== Riboflavin-binding protein (RBP), Gallus gallus [P02752] ==

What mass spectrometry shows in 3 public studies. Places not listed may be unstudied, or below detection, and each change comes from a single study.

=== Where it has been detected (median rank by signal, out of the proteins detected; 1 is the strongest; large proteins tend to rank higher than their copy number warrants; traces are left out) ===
egg yolk; no. 18 of 58 (1 study)
brain; no. 3800 of 6300 (1 study)

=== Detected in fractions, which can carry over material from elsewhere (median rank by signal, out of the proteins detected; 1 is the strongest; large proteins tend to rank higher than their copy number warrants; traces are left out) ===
egg yolk, extracellular vesicles; no. 16 of 81 (1 study)